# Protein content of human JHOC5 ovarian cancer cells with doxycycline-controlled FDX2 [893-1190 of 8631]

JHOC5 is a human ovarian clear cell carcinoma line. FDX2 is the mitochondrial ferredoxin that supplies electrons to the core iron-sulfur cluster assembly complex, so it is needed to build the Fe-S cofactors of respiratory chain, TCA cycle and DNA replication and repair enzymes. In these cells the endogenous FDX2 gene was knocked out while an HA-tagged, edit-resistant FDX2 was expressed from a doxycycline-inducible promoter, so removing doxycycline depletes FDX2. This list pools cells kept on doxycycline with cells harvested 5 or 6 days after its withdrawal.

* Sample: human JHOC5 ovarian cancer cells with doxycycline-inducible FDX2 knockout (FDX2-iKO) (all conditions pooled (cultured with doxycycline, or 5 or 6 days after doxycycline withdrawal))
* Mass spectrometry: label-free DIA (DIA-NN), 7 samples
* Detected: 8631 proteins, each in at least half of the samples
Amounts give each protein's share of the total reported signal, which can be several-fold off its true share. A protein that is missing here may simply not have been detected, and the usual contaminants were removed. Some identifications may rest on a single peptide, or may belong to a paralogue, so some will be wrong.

gene,protein name,amount (%)
EIF3M,Eukaryotic translation initiation factor 3 subunit M,0.017
ZYX,Zyxin,0.017
NMT1,Glycylpeptide N-tetradecanoyltransferase 1,0.017
ANXA11,Annexin A11,0.017
NOMO2,BOS complex subunit NOMO2,0.017
EPB41L2,Band 4.1-like protein 2,0.017
TIMM50,Mitochondrial import inner membrane translocase subunit TIM50,0.017
SOD1,Superoxide dismutase [Cu-Zn],0.017
PRPF6,Pre-mRNA-processing factor 6,0.017
PSMD13,26S proteasome non-ATPase regulatory subunit 13,0.017
ARFGEF2,Brefeldin A-inhibited guanine nucleotide-exchange protein 2,0.017
BZW1,eIF5-mimic protein 2,0.017
XRN2,5'-3' exoribonuclease 2,0.017
PAK2,Serine/threonine-protein kinase PAK 2,0.017
ESD,S-formylglutathione hydrolase,0.017
PALM2AKAP2,PALM2-AKAP2 fusion protein,0.017
AP2A1,AP-2 complex subunit alpha-1,0.017
HK2,Hexokinase-2,0.017
OLA1,Obg-like ATPase 1,0.016
HNRNPUL2,Heterogeneous nuclear ribonucleoprotein U-like protein 2,0.016
TMED7,Transmembrane emp24 domain-containing protein 7,0.016
NOC2L,Nucleolar complex protein 2 homolog,0.016
UBE2V1,Ubiquitin-conjugating enzyme E2 variant 1,0.016
SEPHS1,"Selenide, water dikinase 1",0.016
ADSS2,Adenylosuccinate synthetase isozyme 2,0.016
RAB21,Ras-related protein Rab-21,0.016
TCF20,Transcription factor 20,0.016
SPCS2,Signal peptidase complex subunit 2,0.016
SCD,Stearoyl-CoA desaturase,0.016
PGAM5,"Serine/threonine-protein phosphatase PGAM5, mitochondrial",0.016
RBM25,RNA-binding protein 25,0.016
ETHE1,"Persulfide dioxygenase ETHE1, mitochondrial",0.016
ARPC1B,Actin-related protein 2/3 complex subunit 1B,0.016
LETM1,Mitochondrial proton/calcium exchanger protein,0.016
ATP5F1D,"ATP synthase F(1) complex subunit delta, mitochondrial",0.016
MRPL45,Large ribosomal subunit protein mL45,0.016
ATP6V1G1,V-type proton ATPase subunit G 1,0.016
SNRPB/SNRPN,Small nuclear ribonucleoprotein-associated proteins B and B',0.016
CD59,CD59 glycoprotein,0.016
PRKAR1A,cAMP-dependent protein kinase type I-alpha regulatory subunit,0.016
RALB,Ras-related protein Ral-B,0.016
IL13RA2,Interleukin-13 receptor subunit alpha-2,0.016
RRS1,Ribosome biogenesis regulatory protein homolog,0.016
CHMP4B,Charged multivesicular body protein 4b,0.016
CD47,Leukocyte surface antigen CD47,0.016
TNPO1,Transportin-1,0.016
MIF,Macrophage migration inhibitory factor,0.016
AASDHPPT,L-aminoadipate-semialdehyde dehydrogenase-phosphopantetheinyl transferase,0.016
STAT1,Signal transducer and activator of transcription 1-alpha/beta,0.016
MANF,Mesencephalic astrocyte-derived neurotrophic factor,0.016
EIF1AX,"Eukaryotic translation initiation factor 1A, X-chromosomal",0.016
HMGB3,High mobility group protein B3,0.016
EMG1,Ribosomal RNA small subunit methyltransferase NEP1,0.015
HSPH1,Heat shock protein 105 kDa,0.015
NIP7,60S ribosome subunit biogenesis protein NIP7 homolog,0.015
WDR55,WD repeat-containing protein 55,0.015
ATP6V1B2,"V-type proton ATPase subunit B, brain isoform",0.015
RNF40,E3 ubiquitin-protein ligase BRE1B,0.015
CBX3,Chromobox protein homolog 3,0.015
MTDH,Protein LYRIC,0.015
ALDH9A1,4-trimethylaminobutyraldehyde dehydrogenase,0.015
MAL2,Protein MAL2,0.015
POR,NADPH--cytochrome P450 reductase,0.015
SF3A3,Splicing factor 3A subunit 3,0.015
GNPDA1,Glucosamine-6-phosphate deaminase 1,0.015
TRIM25,E3 ubiquitin/ISG15 ligase TRIM25,0.015
GRPEL1,"GrpE protein homolog 1, mitochondrial",0.015
CASK,Peripheral plasma membrane protein CASK,0.015
MACF1,"Microtubule-actin cross-linking factor 1, isoforms 1/2/3/4/5",0.015
SNRNP40,U5 small nuclear ribonucleoprotein 40 kDa protein,0.015
NIBAN2,Protein Niban 2,0.015
SMS,Spermine synthase,0.015
WDR12,Ribosome biogenesis protein WDR12,0.015
ZFPL1,Zinc finger protein-like 1,0.015
EEF1E1,Eukaryotic translation elongation factor 1 epsilon-1,0.015
CISD2,CDGSH iron-sulfur domain-containing protein 2,0.015
CMPK1,UMP-CMP kinase,0.015
CYRIB,CYFIP-related Rac1 interactor B,0.015
VPS51,Vacuolar protein sorting-associated protein 51 homolog,0.015
FKBP2,Peptidyl-prolyl cis-trans isomerase FKBP2,0.015
SRM,Spermidine synthase,0.015
FDPS,Farnesyl pyrophosphate synthase,0.015
ABCF1,ATP-binding cassette sub-family F member 1,0.015
DDX47,Probable ATP-dependent RNA helicase DDX47,0.015
DDX6,Probable ATP-dependent RNA helicase DDX6,0.015
QARS1,Glutamine--tRNA ligase,0.015
TMX2,Thioredoxin-related transmembrane protein 2,0.015
MYDGF,Myeloid-derived growth factor,0.015
SEC24C,Protein transport protein Sec24C,0.015
KTI12,Protein KTI12 homolog,0.015
CIRBP,Cold-inducible RNA-binding protein,0.015
EFHD2,EF-hand domain-containing protein D2,0.015
DNAJA3,"DnaJ homolog subfamily A member 3, mitochondrial",0.015
CORO1B,Coronin-1B,0.015
UBE2D3/UBE2D2,Ubiquitin-conjugating enzyme E2 D3,0.015
NPM3,Nucleoplasmin-3,0.015
MRTO4,mRNA turnover protein 4 homolog,0.015
HK1,Hexokinase-1,0.015
ARPC5,Actin-related protein 2/3 complex subunit 5,0.015
IPO7,Importin-7,0.015
VAMP8,Vesicle-associated membrane protein 8,0.015
NDUFB10,NADH dehydrogenase [ubiquinone] 1 beta subcomplex subunit 10,0.015
ATP1B1,Sodium/potassium-transporting ATPase subunit beta-1,0.015
ERCC4,DNA repair endonuclease XPF,0.015
EIF4G2,Eukaryotic translation initiation factor 4 gamma 2,0.015
EGFR,Epidermal growth factor receptor,0.015
ASPH,Aspartyl/asparaginyl beta-hydroxylase,0.014
DNAJC3,DnaJ homolog subfamily C member 3,0.014
ATP1B3,Sodium/potassium-transporting ATPase subunit beta-3,0.014
TEX264,Testis-expressed protein 264,0.014
GTF3C3,General transcription factor 3C polypeptide 3,0.014
CAD,Multifunctional protein CAD,0.014
EIF4EBP1,Eukaryotic translation initiation factor 4E-binding protein 1,0.014
HNF1B,Hepatocyte nuclear factor 1-beta,0.014
ADSL,Adenylosuccinate lyase,0.014
RAB11B,Ras-related protein Rab-11B,0.014
CCDC47,PAT complex subunit CCDC47,0.014
ERGIC3,Endoplasmic reticulum-Golgi intermediate compartment protein 3,0.014
NDRG1,Protein NDRG1,0.014
NTPCR,Cancer-related nucleoside-triphosphatase,0.014
CBX5,Chromobox protein homolog 5,0.014
PHGDH,D-3-phosphoglycerate dehydrogenase,0.014
PTGFRN,Prostaglandin F2 receptor negative regulator,0.014
EIF3J,Eukaryotic translation initiation factor 3 subunit J,0.014
EMC7,Endoplasmic reticulum membrane protein complex subunit 7,0.014
GALE,UDP-glucose 4-epimerase,0.014
GPD2,"Glycerol-3-phosphate dehydrogenase, mitochondrial",0.014
POFUT1,GDP-fucose protein O-fucosyltransferase 1,0.014
SEPTIN7,Septin-7,0.014
SRRT,Serrate RNA effector molecule homolog,0.014
VBP1,Prefoldin subunit 3,0.014
SERPINB1,Leukocyte elastase inhibitor,0.014
PDHB,"Pyruvate dehydrogenase E1 component subunit beta, mitochondrial",0.014
TOMM70,Mitochondrial import receptor subunit TOM70,0.014
NAA15,"N-alpha-acetyltransferase 15, NatA auxiliary subunit",0.014
CTSZ,Cathepsin Z,0.014
ARL6IP5,PRA1 family protein 3,0.014
DCBLD2,"Discoidin, CUB and LCCL domain-containing protein 2",0.014
IGF2BP2,Insulin-like growth factor 2 mRNA-binding protein 2,0.014
EXOSC6,Exosome complex component MTR3,0.014
NSUN2,RNA cytosine C(5)-methyltransferase NSUN2,0.014
UBE2K,Ubiquitin-conjugating enzyme E2 K,0.014
ACP1,Low molecular weight phosphotyrosine protein phosphatase,0.014
PVR,Poliovirus receptor,0.014
DDX27,Probable ATP-dependent RNA helicase DDX27,0.014
PCNP,PEST proteolytic signal-containing nuclear protein,0.014
CEP250,Centrosome-associated protein CEP250,0.014
PDAP1,28 kDa heat- and acid-stable phosphoprotein,0.014
ALDH3A2,Aldehyde dehydrogenase family 3 member A2,0.014
SLC16A1,Monocarboxylate transporter 1,0.014
TWNK,Twinkle mtDNA helicase,0.014
CAPG,Macrophage-capping protein,0.014
DLD,"Dihydrolipoyl dehydrogenase, mitochondrial",0.014
SRPRB,Signal recognition particle receptor subunit beta,0.014
RBM4B,RNA-binding protein 4B,0.014
GPX8,Probable glutathione peroxidase 8,0.014
PAFAH1B1,Platelet-activating factor acetylhydrolase IB subunit beta,0.014
FARSB,Phenylalanine--tRNA ligase beta subunit,0.014
PDLIM1,PDZ and LIM domain protein 1,0.014
ARID2,AT-rich interactive domain-containing protein 2,0.014
SMC1A,Structural maintenance of chromosomes protein 1A,0.014
DNAJC5,DnaJ homolog subfamily C member 5,0.014
HEXB,Beta-hexosaminidase subunit beta,0.014
PDCD6IP,Programmed cell death 6-interacting protein,0.014
IL18,Interleukin-18,0.014
UGDH,UDP-glucose 6-dehydrogenase,0.014
PITRM1,"Presequence protease, mitochondrial",0.013
CSTF2,Cleavage stimulation factor subunit 2,0.013
VAPB,Vesicle-associated membrane protein-associated protein B/C,0.013
RIOK3,Serine/threonine-protein kinase RIO3,0.013
HADH,"Hydroxyacyl-coenzyme A dehydrogenase, mitochondrial",0.013
SEC23A,Protein transport protein Sec23A,0.013
LAMC2,Laminin subunit gamma-2,0.013
AFG1L,AFG1-like ATPase,0.013
RHEB,GTP-binding protein Rheb,0.013
PSMC6,26S proteasome regulatory subunit 10B,0.013
XPO1,Exportin-1,0.013
AFDN,Afadin,0.013
THRAP3,Thyroid hormone receptor-associated protein 3,0.013
CPOX,"Oxygen-dependent coproporphyrinogen-III oxidase, mitochondrial",0.013
SLC25A11,Mitochondrial 2-oxoglutarate/malate carrier protein,0.013
OSTC,Oligosaccharyltransferase complex subunit OSTC,0.013
PSMB3,Proteasome subunit beta type-3,0.013
MOB1B/MOB1A,MOB kinase activator 1B,0.013
DHRS7,Dehydrogenase/reductase SDR family member 7,0.013
SYPL1,Synaptophysin-like protein 1,0.013
PKP3,Plakophilin-3,0.013
DECR1,"2,4-dienoyl-CoA reductase [(3E)-enoyl-CoA-producing], mitochondrial",0.013
NDUFS3,"NADH dehydrogenase [ubiquinone] iron-sulfur protein 3, mitochondrial",0.013
DAP3,Small ribosomal subunit protein mS29,0.013
HDAC2,Histone deacetylase 2,0.013
BNIP1,Vesicle transport protein SEC20,0.013
ACBD3,Golgi resident protein GCP60,0.013
DNAJA1,DnaJ homolog subfamily A member 1,0.013
UFL1,E3 UFM1-protein ligase 1,0.013
ATP6V1E1,V-type proton ATPase subunit E 1,0.013
GSS,Glutathione synthetase,0.013
PPIL1,Peptidyl-prolyl cis-trans isomerase-like 1,0.013
PFKFB2,"6-phosphofructo-2-kinase/fructose-2,6-bisphosphatase 2",0.013
PAX8,Paired box protein Pax-8,0.013
GFM1,"Elongation factor G, mitochondrial",0.013
SLC25A13,"Electrogenic aspartate/glutamate antiporter SLC25A13, mitochondrial",0.013
UXS1,UDP-glucuronic acid decarboxylase 1,0.013
SEC31A,Protein transport protein Sec31A,0.013
UPP1,Uridine phosphorylase 1,0.013
NCLN,BOS complex subunit NCLN,0.013
ITGAV,Integrin alpha-V,0.013
CD2BP2,CD2 antigen cytoplasmic tail-binding protein 2,0.013
MSRA,Mitochondrial peptide methionine sulfoxide reductase,0.013
IFI16,Gamma-interferon-inducible protein 16,0.013
MYO1B,Unconventional myosin-Ib,0.013
MRPL17,Large ribosomal subunit protein bL17m,0.013
DDX50,ATP-dependent RNA helicase DDX50,0.013
SFXN1,Sideroflexin-1,0.013
SNX3,Sorting nexin-3,0.013
HMGN1,Non-histone chromosomal protein HMG-14,0.013
FAM3C,Protein FAM3C,0.013
USP10,Ubiquitin carboxyl-terminal hydrolase 10,0.013
RAB9A,Ras-related protein Rab-9A,0.013
TAB1,TGF-beta-activated kinase 1 and MAP3K7-binding protein 1,0.013
PSPH,Phosphoserine phosphatase,0.013
DBN1,Drebrin,0.013
DRG1,Developmentally-regulated GTP-binding protein 1,0.013
ME2,"NAD-dependent malic enzyme, mitochondrial",0.013
RER1,Protein RER1,0.013
TMX3,Protein disulfide-isomerase TMX3,0.013
QPRT,Nicotinate-nucleotide pyrophosphorylase [carboxylating],0.013
NCBP1,Nuclear cap-binding protein subunit 1,0.013
WARS1,"Tryptophan--tRNA ligase, cytoplasmic",0.013
ELOC,Elongin-C,0.013
RSU1,Ras suppressor protein 1,0.013
KDSR,3-ketodihydrosphingosine reductase,0.013
MAGEA9,Melanoma-associated antigen 9,0.013
NUP50,Nuclear pore complex protein Nup50,0.013
NNMT,Nicotinamide N-methyltransferase,0.013
APLP2,Amyloid beta precursor like protein 2,0.013
SPATS2L,SPATS2-like protein,0.013
BAIAP2,BAR/IMD domain-containing adapter protein 2,0.013
RANGAP1,Ran GTPase-activating protein 1,0.013
NUCB1,Nucleobindin-1,0.013
TXNDC12,Thioredoxin domain-containing protein 12,0.012
PRXL2A,Peroxiredoxin-like 2A,0.012
BAX,Apoptosis regulator BAX,0.012
PCCB,"Propionyl-CoA carboxylase beta chain, mitochondrial",0.012
FBXO4,F-box only protein 4,0.012
PTMA,Prothymosin alpha,0.012
LSR,Lipolysis-stimulated lipoprotein receptor,0.012
SH3GL1,Endophilin-A2,0.012
HAT1,Histone acetyltransferase type B catalytic subunit,0.012
SH3KBP1,SH3 domain-containing kinase-binding protein 1,0.012
ATOX1,Copper transport protein ATOX1,0.012
KPNA2,Importin subunit alpha-1,0.012
ROCK2,Rho-associated protein kinase 2,0.012
CARS2,"Probable cysteine--tRNA ligase, mitochondrial",0.012
DERL1,Derlin-1,0.012
SUMO1,Small ubiquitin-related modifier 1,0.012
MRPL9,Large ribosomal subunit protein bL9m,0.012
ADI1,Acireductone dioxygenase,0.012
CPSF7,Cleavage and polyadenylation specificity factor subunit 7,0.012
AAMP,Angio-associated migratory cell protein,0.012
YARS2,"Tyrosine--tRNA ligase, mitochondrial",0.012
SPCS1,Signal peptidase complex subunit 1,0.012
EHD1,EH domain-containing protein 1,0.012
SH3BGRL3,SH3 domain-binding glutamic acid-rich-like protein 3,0.012
KDELR1,ER lumen protein-retaining receptor 1,0.012
PEBP1,Phosphatidylethanolamine-binding protein 1,0.012
PLXNB2,Plexin-B2,0.012
LIMA1,LIM domain and actin-binding protein 1,0.012
SLIRP,"SRA stem-loop-interacting RNA-binding protein, mitochondrial",0.012
CD151,CD151 antigen,0.012
TIAL1,Nucleolysin TIAR,0.012
RPA1,Replication protein A 70 kDa DNA-binding subunit,0.012
TWF1,Twinfilin-1,0.012
RAB13,Ras-related protein Rab-13,0.012
PLRG1,Pleiotropic regulator 1,0.012
DDX46,Probable ATP-dependent RNA helicase DDX46,0.012
RBM12,RNA-binding protein 12,0.012
RRP9,U3 small nucleolar RNA-interacting protein 2,0.012
GTPBP4,GTP-binding protein 4,0.012
LAMTOR1,Ragulator complex protein LAMTOR1,0.012
PGM1,Phosphoglucomutase-1,0.012
DHCR7,7-dehydrocholesterol reductase,0.012
LYPLA1,Acyl-protein thioesterase 1,0.012
WBP11,WW domain-binding protein 11,0.012
TECR,Very-long-chain enoyl-CoA reductase,0.012
AKT1S1,Proline-rich AKT1 substrate 1,0.012
GFPT1,Glutamine--fructose-6-phosphate aminotransferase [isomerizing] 1,0.012
GCN1,Stalled ribosome sensor GCN1,0.012
NDUFS2,"NADH dehydrogenase [ubiquinone] iron-sulfur protein 2, mitochondrial",0.012
HGS,Hepatocyte growth factor-regulated tyrosine kinase substrate,0.012
TM9SF4,Transmembrane 9 superfamily member 4,0.012
OGA,Protein O-GlcNAcase,0.012
BPNT2,"Golgi-resident adenosine 3',5'-bisphosphate 3'-phosphatase",0.012
FTL,Ferritin light chain,0.012
C11orf98,Uncharacterized protein C11orf98,0.012
LSM6,U6 snRNA-associated Sm-like protein LSm6,0.012
RDX,Radixin,0.012
NUMA1,Nuclear mitotic apparatus protein 1,0.012